Small ribosomal subunit protein uS2 (RPS2) in Plasmodium berghei

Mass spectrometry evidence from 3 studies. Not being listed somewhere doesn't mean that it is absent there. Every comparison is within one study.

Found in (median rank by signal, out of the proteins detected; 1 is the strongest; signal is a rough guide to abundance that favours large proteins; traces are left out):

- zygotes | #100 of 1200 (1 study)
- schizonts | #560 of 1800 (1 study)
- salivary gland (Anopheles gambiae with Plasmodium berghei) | #1600 of 3000 (1 study)

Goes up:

- Plasmodium berghei infection vs uninfected, in salivary glands of adult female Anopheles gambiae mosquitoes: quantified only in P. berghei infected (n=3)